Metabolites identified in serum of mice infected with lymphocytic choriomeningitis virus

Blood serum was collected from mice infected with lymphocytic choriomeningitis virus (LCMV), an arenavirus widely used as a model of viral infection and of the immune response to it. Small molecules were separated by reversed-phase liquid chromatography and identified by matching their fragment spectra to reference libraries in positive ion mode. The study gives no infection strain, time point or uninfected comparison group.

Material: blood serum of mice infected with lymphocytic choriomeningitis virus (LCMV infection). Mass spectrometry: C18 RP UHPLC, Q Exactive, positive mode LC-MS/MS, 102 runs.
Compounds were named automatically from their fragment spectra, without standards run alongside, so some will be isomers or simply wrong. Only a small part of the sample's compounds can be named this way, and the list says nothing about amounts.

- Kynurenine	seen in 101 of 102 runs
- Pantothenic acid	seen in 101 of 102 runs
- Methionine	seen in 98 of 102 runs
- Glutamine	seen in 87 of 102 runs
- Uric acid	seen in 84 of 102 runs
- Indolelactic acid	seen in 83 of 102 runs
- Glycerophosphocholine	seen in 78 of 102 runs
- Citrulline	seen in 39 of 102 runs
- Phenylacetylglycine	seen in 35 of 102 runs
- Equol	seen in 31 of 102 runs
- Histidine	seen in 24 of 102 runs
- gamma-Glutamylmethionine	seen in 22 of 102 runs
- Taurine	seen in 19 of 102 runs
- Thymine	seen in 19 of 102 runs
- Glu-Tyr	seen in 10 of 102 runs

Kynurenine, a product of tryptophan breakdown by the interferon-inducible enzyme IDO, and pantothenic acid were matched in nearly every run. Several compounds come from gut microbes acting on the diet: equol is made from soy isoflavones in the chow, and phenylacetylglycine and indolelactic acid derive from microbial metabolism of phenylalanine and tryptophan. The list comes from spectral library matches and does not rank compounds by amount.